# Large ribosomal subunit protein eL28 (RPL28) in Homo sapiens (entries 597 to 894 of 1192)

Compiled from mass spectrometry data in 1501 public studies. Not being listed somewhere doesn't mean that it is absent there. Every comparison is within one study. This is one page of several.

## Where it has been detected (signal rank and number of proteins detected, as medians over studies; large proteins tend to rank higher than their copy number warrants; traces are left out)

- testis — rank 970 of 5700 (1 study)
- iPSC-derived retinal pigment epithelium — rank 1100 of 7600 (1 study)
- endometrial organoids — rank 420 of 1100 (1 study)
- HBEC3-KT cells — rank 870 of 4600 (1 study)
- macrophages — rank 800 of 3900 (1 study)
- lung alveoli — rank 530 of 1700 (1 study)
- P12-ICHIKAWA cells — rank 750 of 3300 (1 study)
- craniopharyngioma — rank 780 of 3600 (1 study)
- SCaBER cells — rank 950 of 5400 (1 study)
- epidermal keratinocytes — rank 760 of 3400 (2 studies, 730 to 780)
- left ventricle myocardium — rank 690 of 2800 (1 study)
- coronary artery smooth muscle cells — rank 780 of 3600 (2 studies, 780 to 790)
- GSC456 glioblastoma stem cells — rank 1100 of 7000 (1 study)
- WPMY-1 cells — rank 720 of 3100 (1 study)
- cortical neurons — rank 610 of 2200 (1 study)
- skin mast cells — rank 710 of 2900 (1 study)
- synovial fibroblasts — rank 1000 of 6000 (1 study)
- NALM-6 cells — rank 1200 of 8100 (1 study)
- lymph node — rank 600 of 2000 (1 study)
- CHLA-266 cells — rank 700 of 2700 (1 study)
- A-498 cells — rank 980 of 5300 (2 studies, 450 to 1500)
- liver — rank 930 of 4700 (19 studies, middle half 690 to 1100)
- lung tumor — rank 960 of 5100 (4 studies, 420 to 2100)
- WaGa cells (Homo sapiens with Merkel cell polyomavirus) — rank 880 of 4200 (1 study)
- HCT-15 cells — rank 1000 of 5900 (2 studies, 500 to 1600)
- iPSC-derived microglia — rank 940 of 4800 (4 studies, 560 to 1600)
- BT-20 cells — rank 1100 of 6000 (2 studies, 530 to 1600)
- RC-K8 cells — rank 1200 of 7800 (1 study)
- SNU-387 cells — rank 1100 of 6300 (2 studies, 340 to 1800)
- cartilage chondrocytes — rank 770 of 3100 (1 study)
- HPB-ALL cells — rank 790 of 3200 (1 study)
- right atrium — rank 1000 of 5200 (2 studies, 660 to 1400)
- tonsil — rank 840 of 3600 (2 studies, 550 to 1100)
- OVCAR-8 cells — rank 1100 of 6300 (2 studies, 480 to 1800)
- GAMG cells — rank 1200 of 7000 (2 studies, 560 to 1800)
- KYSE-270 cells — rank 1300 of 8300 (1 study)
- pancreatic duct-like organoids — rank 1000 of 5200 (2 studies, 430 to 1600)
- peripheral blood mononuclear cells — rank 1100 of 5900 (5 studies, 210 to 3400)
- CD34+ bone marrow cells — rank 900 of 4100 (1 study)
- KBM-7 cells — rank 1200 of 7500 (1 study)
- intervertebral disc (Homo sapiens with Mycobacterium tuberculosis) — rank 530 of 1400 (1 study)
- prostate tumor xenograft — rank 550 of 1500 (1 study)
- liver microtissues — rank 520 of 1300 (1 study)
- UPMM3 cells — rank 810 of 3200 (1 study)
- kidney organoids — rank 890 of 3800 (2 studies, 630 to 1200)
- adrenal gland — rank 1000 of 4900 (2 studies, 880 to 1100)
- subcutaneous adipose tissue — rank 900 of 3900 (3 studies, 580 to 1100)
- umbilical cord blood — rank 680 of 2200 (1 study)
- THP-1 cells (Homo sapiens with Mycobacterium marinum) — rank 800 of 3100 (1 study)
- WI-38 cells — rank 730 of 2500 (1 study)
- RPMI-8226 cells — rank 1100 of 6200 (2 studies, 380 to 1900)
- proximal tubular epithelial cells — rank 1200 of 6400 (1 study)
- B cells — rank 780 of 2900 (3 studies, 150 to 840)
- IMR-32 cells — rank 820 of 3200 (1 study)
- 3D bone model — rank 850 of 3300 (1 study)
- breast — rank 1100 of 5900 (3 studies, 420 to 1200)
- iPSC-derived macrophages — rank 990 of 4500 (4 studies, 450 to 1700)
- 2-cell embryo — rank 1200 of 6100 (1 study)
- monocyte-derived dendritic cells — rank 700 of 2100 (1 study)
- HFFF-TERT fibroblasts (Homo sapiens with Human betaherpesvirus 5) — rank 1300 of 7000 (2 studies, 1100 to 1400)
- trophoblast stem cells — rank 1100 of 5200 (2 studies, 390 to 1800)
- patient-derived tumoroids — rank 1200 of 6600 (1 study)
- iPSC-derived cardiomyocytes — rank 880 of 3300 (7 studies, 320 to 1300)
- brainstem — rank 980 of 4000 (1 study)
- MDA-MB-436 cells — rank 630 of 1600 (1 study)
- intervertebral disc — rank 580 of 1400 (1 study)
- HepAD38 cells — rank 1000 of 4400 (1 study)
- PEER cells — rank 910 of 3400 (1 study)
- circulating osteoprogenitor cells — rank 840 of 2900 (1 study)
- glomerulus — rank 680 of 1900 (3 studies, 430 to 1100)
- sural nerve — rank 480 of 920 (1 study)
- entorhinal cortex — rank 1100 of 4800 (1 study)
- UMRC-2 cells — rank 780 of 2400 (1 study)
- HEK293T cells (Homo sapiens with Severe acute respiratory syndrome coronavirus 2) — rank 1200 of 5200 (1 study)
- coronary artery endothelial cells — rank 1000 of 3900 (2 studies, 500 to 1500)
- prefrontal cortex — rank 1500 of 8500 (1 study)
- ABC-1 cells — rank 920 of 3300 (1 study)
- vertebra bone marrow — rank 1200 of 5400 (1 study)
- colorectal adenoma — rank 1200 of 5200 (2 studies, 600 to 1700)
- brown adipocytes — rank 890 of 3100 (1 study)
- hepatic progenitor cells — rank 940 of 3400 (1 study)
- meningioma — rank 750 of 2100 (1 study)
- cardiac microtissue — rank 940 of 3300 (1 study)
- myocardium — rank 870 of 2800 (1 study)
- Tig120 fibroblasts — rank 970 of 3500 (1 study)
- fibroblasts (Homo sapiens with Murine respirovirus) — rank 1400 of 7300 (1 study)
- bone marrow stromal stem cells — rank 1000 of 3700 (1 study)
- kidney cortex — rank 940 of 3100 (3 studies, 57 to 1100)
- pluripotent stem cell-derived neurons — rank 1100 of 4100 (1 study)
- interventricular septum — rank 1200 of 5400 (1 study)
- TEX cells — rank 1400 of 6800 (1 study)
- heart — rank 1100 of 4200 (3 studies, 730 to 1200)
- sonicate fluid — rank 880 of 2700 (1 study)
- visceral adipose tissue — rank 800 of 2300 (1 study)
- femoral artery — rank 1000 of 3600 (1 study)
- ALL-SIL cells — rank 990 of 3300 (1 study)
- brain — rank 1200 of 4900 (4 studies, 920 to 1300)
- neutrophils — rank 970 of 3100 (4 studies, 550 to 1600)
- endometrium — rank 1100 of 4000 (1 study)
- NUGC cells — rank 830 of 2200 (1 study)
- GP2d cells — rank 1400 of 6200 (1 study)
- SU.86.86 cells — rank 1600 of 7900 (1 study)
- gastric tumor tissue immune cells — rank 710 of 1600 (1 study)
- MO3.13 cells — rank 760 of 1800 (4 studies, 660 to 2100)
- frontal cortex — rank 1300 of 5300 (2 studies, 910 to 1700)
- skeletal muscle myotubes — rank 1100 of 3400 (2 studies, 480 to 1600)
- SU-DIPGXIII cells — rank 920 of 2600 (1 study)
- UPMM2 cells — rank 990 of 3000 (1 study)
- urothelial cells — rank 1600 of 7500 (1 study)
- pancreatic ductal adenocarcinoma xenograft (Homo sapiens with Mus musculus) — rank 970 of 2800 (1 study)
- jejunal mucosa — rank 1500 of 6400 (1 study)
- renal proximal tubular epithelial cells — rank 1600 of 7500 (1 study)
- retina — rank 1200 of 4100 (2 studies, 1100 to 1300)
- SGBS preadipocytes — rank 940 of 2600 (1 study)
- colon mucosa — rank 1200 of 4200 (3 studies, 840 to 1700)
- urothelial cells (Homo sapiens with BK polyomavirus) — rank 1600 of 7500 (1 study)
- kidney — rank 1100 of 3200 (7 studies, 430 to 2600)
- iPSC-derived podocytes — rank 1100 of 3400 (1 study)
- lymphoblastoid cells — rank 1100 of 3600 (2 studies, 920 to 1300)
- renal proximal tubular epithelial cells (Homo sapiens with BK polyomavirus) — rank 1600 of 7500 (1 study)
- chorionic villi — rank 730 of 1500 (1 study)
- nasal mucosa — rank 1200 of 4000 (1 study)
- cerebellum — rank 1200 of 3700 (2 studies, 540 to 1800)
- left atrium — rank 1400 of 5300 (1 study)
- Hs 578T cells — rank 1400 of 5600 (2 studies, 830 to 2000)
- HCCLM3 cells — rank 1500 of 5800 (1 study)
- HPAF-II cells — rank 1000 of 2700 (3 studies, 300 to 1000)
- LOUCY cells — rank 1200 of 3600 (1 study)
- endothelial cells — rank 990 of 2700 (2 studies, 640 to 1300)
- glomeruli — rank 1200 of 3800 (2 studies, 950 to 1400)
- temporal artery — rank 1300 of 4200 (1 study)
- urothelial tumor cells — rank 1200 of 3700 (1 study)
- high-grade glioma — rank 1100 of 3500 (2 studies, 1100 to 1200)
- H292 cells — rank 800 of 1700 (1 study)
- HUVEC-CS cells — rank 1500 of 5900 (1 study)
- coronary artery — rank 590 of 880 (1 study)
- RT-112 cells — rank 1000 of 2600 (2 studies, 510 to 1500)
- thrombus — rank 970 of 2300 (1 study)
- naive pluripotent stem cells — rank 1300 of 4300 (1 study)
- cardiac organoids — rank 1500 of 5200 (2 studies, 600 to 2300)
- sperm — rank 1400 of 4500 (6 studies, 1000 to 1700)
- urothelial tumoroids — rank 1300 of 3800 (1 study)
- lung adenocarcinoma cells — rank 1700 of 7100 (2 studies, 610 to 2800)
- alveoli — rank 770 of 1400 (1 study)
- prostate — rank 1400 of 4700 (2 studies, 1100 to 1700)
- HCC38 cells — rank 640 of 960 (1 study)
- meninges — rank 1000 of 2400 (1 study)
- skull bone marrow — rank 1400 of 4300 (1 study)
- OCI-Ly1 cells — rank 1900 of 7900 (1 study)
- KARPAS-45 cells — rank 1200 of 3400 (1 study)
- skeletal muscle — rank 1100 of 2800 (10 studies, middle half 940 to 1200)
- tumor interstitial fluid — rank 1000 of 2200 (1 study)
- tear fluid — rank 1200 of 3100 (4 studies, 640 to 1500)
- tumor-associated macrophages — rank 1400 of 4700 (2 studies, 920 to 2000)
- sensorimotor cortex — rank 1200 of 3200 (1 study)
- colon submucosa/wall — rank 1200 of 3000 (1 study)
- chronic lymphocytic leukemia cells — rank 1400 of 4000 (2 studies, 410 to 2300)
- ReN-derived astrocytes — rank 1000 of 2300 (1 study)
- Hs68 cells — rank 720 of 1200 (1 study)
- BT12 cells — rank 1000 of 2400 (1 study)
- saliva (microbial community with Homo sapiens) — rank 720 of 1100 (1 study)
- 92-1 cells — rank 1200 of 2900 (1 study)
- right atrial appendage — rank 1400 of 3900 (1 study)
- dental pulp stem cells — rank 1400 of 4400 (1 study)
- SNU-475 cells — rank 700 of 1000 (1 study)
- myospheres — rank 1100 of 2500 (1 study)
- heart left ventricle — rank 1800 of 6800 (2 studies, 640 to 3000)
- vertebra — rank 1700 of 5700 (1 study)
- gingival crevicular fluid (Homo sapiens with microbial community) — rank 1100 of 2500 (1 study)
- gingiva — rank 840 of 1400 (1 study)
- SiHa cells — rank 840 of 1400 (1 study)
- 3D intestinal model (Homo sapiens with Entamoeba histolytica) — rank 790 of 1200 (1 study)
- middle temporal gyrus — rank 1300 of 3200 (1 study)
- BeWo b30 cells — rank 1500 of 4000 (1 study)
- lung airway cells — rank 890 of 1500 (1 study)
- urinary bladder — rank 1300 of 3100 (2 studies, 930 to 1600)
- oocytes — rank 1000 of 1900 (1 study)
- cerebral cortex — rank 1800 of 5500 (5 studies, 1100 to 2300)
- internal thoracic artery endothelial cells — rank 1400 of 3000 (1 study)
- left ventricle — rank 1800 of 5000 (5 studies, 420 to 2300)
- gastric tumor tissue — rank 960 of 1500 (1 study)
- bronchoalveolar lavage fluid — rank 1700 of 4600 (1 study)
- temporal cortex — rank 1700 of 4800 (2 studies, 1400 to 2100)
- infrarenal aorta — rank 1200 of 2300 (1 study)
- D283 Med cells — rank 2500 of 9600 (1 study)
- placenta — rank 1300 of 2500 (1 study)
- COR-L24 cells — rank 2400 of 8500 (1 study)
- sputum — rank 1100 of 1800 (1 study)
- SW1710 cells — rank 1300 of 2500 (1 study)
- hippocampus — rank 1900 of 5000 (2 studies, 670 to 3100)
- blood — rank 1600 of 3400 (1 study)
- medulloblastoma — rank 2400 of 7700 (2 studies, 380 to 4300)
- iris — rank 1400 of 2800 (1 study)
- kidney tubulointerstitium — rank 2200 of 6800 (1 study)
- gastric tumor stroma — rank 1100 of 1500 (1 study)
- skeletal muscle fibers — rank 1200 of 2100 (2 studies, 1100 to 1400)
- soleus muscle — rank 1900 of 4700 (2 studies, 900 to 2800)
- intestinal epithelial cell monolayers — rank 2000 of 5500 (1 study)
- TT cells — rank 2500 of 8100 (1 study)
- paraganglioma — rank 1600 of 3500 (1 study)
- occipital cortex — rank 1700 of 3800 (1 study)
- pancreatic tumor epithelium — rank 1600 of 3200 (1 study)
- PANC-1 and stellate cell co-culture — rank 1300 of 2200 (1 study)
- temporal lobe — rank 1800 of 3800 (1 study)
- acute myeloid leukemia cells — rank 1900 of 4300 (1 study)
- meibomian gland carcinoma cells — rank 1800 of 3800 (1 study)
- skull — rank 1900 of 4200 (2 studies, 1500 to 2300)
- blood neutrophils — rank 1900 of 3900 (8 studies, middle half 1700 to 2000)
- cultured breast cell line — rank 2500 of 6900 (1 study)
- premotor cortex — rank 1800 of 3700 (1 study)
- CHP-212 cells — rank 1300 of 1900 (1 study)
- substantia nigra — rank 2100 of 5000 (2 studies, 1900 to 2400)
- mitral valve — rank 1600 of 3000 (1 study)
- carotid atherosclerotic plaque — rank 2000 of 4400 (1 study)
- cervical squamous cell carcinoma cells — rank 2400 of 6300 (1 study)
- white matter — rank 2100 of 4700 (2 studies, 1200 to 3000)
- occipital artery — rank 2000 of 4200 (1 study)
- adipocytes — rank 1900 of 3700 (2 studies, 1800 to 2000)
- NCI-H1568 cells — rank 2600 of 7200 (1 study)
- VM-Cub-1 cells — rank 1500 of 2400 (1 study)
- ileum — rank 1900 of 3500 (1 study)
- JJN-3 cells — rank 3000 of 8400 (1 study)
- PeTa cells — rank 2000 of 3700 (1 study)
- pleura — rank 2500 of 5500 (1 study)
- HFFF-TERT fibroblasts (Homo sapiens with human cytomegalovirus) — rank 2600 of 5800 (1 study)
- ventricular zone — rank 1700 of 2600 (1 study)
- anus — rank 1700 of 2600 (1 study)
- low-grade serous ovarian cancer cells — rank 2000 of 3400 (1 study)
- SCC13 cells — rank 2300 of 4400 (1 study)
- NCI-H929 cells — rank 3400 of 8500 (1 study)
- pancreatic cancer cell lines — rank 2400 of 3500 (1 study)
- peripheral blood leukocytes — rank 2800 of 4100 (1 study)
- hippocampal graft (Homo sapiens with Mus musculus) — rank 5100 of 7600 (1 study)

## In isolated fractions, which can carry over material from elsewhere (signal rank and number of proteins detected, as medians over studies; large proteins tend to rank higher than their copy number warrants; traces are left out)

- NCI-H358 tumoroids, extracellular matrix extract — rank 21 of 2500 (1 study)
- HEK293F cells, sucrose cushion pellet — rank 28 of 2000 (1 study)
- Huh7 cells, polysomes (Homo sapiens with Poliovirus) — rank 23 of 990 (1 study)
- fibroblasts, ribosomes — rank 15 of 400 (1 study)
- engineered vascular tissue, ECM-enriched extract (guanidine) — rank 68 of 7800 (1 study)
- L363 cells, cell surface — rank 42 of 3000 (1 study)
- ARH-77 cells, cell surface — rank 39 of 2500 (1 study)
- Huh7 cells, polysomes — rank 26 of 990 (1 study)
- Huh7 cells, polysomes (Homo sapiens with Dengue virus) — rank 27 of 880 (1 study)
- Huh7 cells, polysomes (Homo sapiens with Zika virus) — rank 31 of 960 (1 study)
- HEK293 cells, polysome fractions 9-10 — rank 60 of 2900 (1 study)
- BEL-1 cells, cell surface — rank 58 of 2300 (1 study)
- coronary artery endothelial cells, nucleus — rank 42 of 1200 (1 study)
- HEK293 cells, polysome fractions 11-20 — rank 69 of 2300 (1 study)
- SH-SY5Y cells, cell surface — rank 70 of 2300 (1 study)
- 16HBE14o- cells, microvesicles — rank 93 of 3800 (1 study)
- melanoma cells, 60S ribosomal subunits — rank 22 of 200 (1 study)
- HEK293F cells, microsomes — rank 97 of 3500 (1 study)
- K562 cells, mitochondria soluble fraction — rank 79 of 2200 (1 study)
- U-87 MG cells, histones — rank 32 of 320 (1 study)
- vascular smooth muscle cells, extracellular vesicles — rank 120 of 3900 (1 study)
- HEK293F cells, cytosol — rank 100 of 2900 (1 study)
- K562 cells, mitochondria insoluble fraction — rank 97 of 2700 (1 study)
- HEK293 cells, Sarkosyl-soluble fraction — rank 110 of 3300 (1 study)
- BV-173 cells, cell surface — rank 95 of 2500 (1 study)
- HEK293T cells, microsomes — rank 160 of 6400 (1 study)
- RPMI 8226 cells, cell surface — rank 110 of 2900 (2 studies, 46 to 170)
- endometrial tumor, extracellular vesicles — rank 61 of 900 (1 study)
- KOPN-8 cells, cell surface — rank 94 of 2100 (1 study)
- virions (Zaire ebolavirus with Homo sapiens) — rank 120 of 3300 (1 study)
- IMR-90 cells, insoluble fraction — rank 180 of 7300 (1 study)
- EBV B lymphoblastoid cells, cell surface — rank 110 of 2700 (1 study)
- myeloma plasma cells, cell surface — rank 99 of 2000 (1 study)
- SEM cells, cell surface — rank 110 of 2400 (1 study)
- lung, insoluble fraction — rank 84 of 1400 (1 study)
- induced pluripotent stem cells, mitochondria-enriched membranes — rank 130 of 3300 (1 study)
- SUP-B15 cells, cell surface — rank 110 of 2300 (1 study)
- mammary epithelial cells, ribosomes — rank 69 of 880 (1 study)
- myoblasts, membranes — rank 130 of 3000 (1 study)
- 16HBE14o- cells, microvesicles (Homo sapiens with Mycobacteroides abscessus) — rank 160 of 4500 (1 study)
- RS4;11 cells, cell surface — rank 120 of 2600 (1 study)
- Expi293F cells, ribosomes — rank 49 of 410 (1 study)
- TOM-1 cells, cell surface — rank 130 of 2300 (1 study)
- NCI-H358 cells in decellularized lung scaffold, extracellular matrix extract (Homo sapiens with Rattus norvegicus) — rank 140 of 3000 (1 study)
- melanoma cells, 40S ribosomal subunits — rank 59 of 460 (1 study)
- rhabdomyosarcoma cells, membranes — rank 190 of 4500 (1 study)
- THP-1 macrophages, lipid droplets — rank 110 of 1600 (1 study)
- foreskin fibroblasts, cytoplasm — rank 220 of 5900 (1 study)
- ARPE-19 cells, late endosomes — rank 140 of 2400 (1 study)
- HEK293 cells, nucleoplasm — rank 180 of 3700 (2 studies, 87 to 270)
- U2OS cells, microtubule-enriched residue — rank 160 of 2800 (1 study)
- ARPE-19 cells, early endosomes — rank 150 of 2600 (1 study)
- engineered vascular tissue, soluble extract — rank 280 of 8100 (1 study)
- SUM159PT cells, lipid droplets — rank 77 of 620 (1 study)
- A549 cells, nucleus — rank 120 of 1500 (1 study)
- CD138+ myeloma plasma cells, cell surface — rank 72 of 510 (1 study)
- IGR37 cells, insoluble secretome fraction — rank 65 of 420 (1 study)
- NCCIT cells, membranes — rank 190 of 3400 (1 study)
- MCF-7 cells, extracellular vesicles — rank 150 of 2100 (3 studies, 120 to 420)
- H1299 cells, nuclear inclusions — rank 190 of 3300 (1 study)
- HT-1197 cells, amyloid fraction — rank 130 of 1500 (1 study)
- K562 cells, extracellular vesicles — rank 120 of 1200 (1 study)
- HEK293T cells, extracellular vesicles — rank 170 of 2300 (4 studies, 100 to 240)
- SH-SY5Y cells, plasma membrane — rank 240 of 4600 (1 study)
- H1299 cells, extracellular vesicles — rank 90 of 640 (1 study)